**Rattus norvegicus Histone-lysine N-methyltransferase, H3 lysine-36 specific (Nsd1) [A0A8I6AMN8]**

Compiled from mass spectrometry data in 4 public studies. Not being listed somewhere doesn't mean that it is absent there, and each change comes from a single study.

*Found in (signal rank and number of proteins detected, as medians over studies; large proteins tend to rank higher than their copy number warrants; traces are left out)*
heart primordium: #1500 of 7200 (1 study)
primitive heart tube: #2300 of 7100 (1 study)
INS-1E cells: #3900 of 10000 (1 study)

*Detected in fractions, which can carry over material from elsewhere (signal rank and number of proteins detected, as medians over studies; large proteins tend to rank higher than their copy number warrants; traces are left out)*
INS-1E cells, nucleus: #1500 of 9300 (1 study)

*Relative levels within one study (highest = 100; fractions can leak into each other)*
fractions of INS-1E cells: nucleus 100, membranes 24, whole 20

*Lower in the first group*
thapsigargin 200 nM (16 h) vs untreated [rat INS-1E insulinoma cells]: 1.7-fold (n=2)
thapsigargin 200 nM (24 h) vs untreated [rat INS-1E insulinoma cells]: 1.8-fold (n=2)

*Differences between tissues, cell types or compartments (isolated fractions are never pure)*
nucleus vs total lysate [Rattus norvegicus INS-1E cells]: 4.6-fold higher (n=3)

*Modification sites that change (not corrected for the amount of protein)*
S175 and/or S178 phosphorylation (D4AA06): hyperosmotic stress vs untreated [differentiated rat L6 myotubes]: 1.8-fold lower (n=3)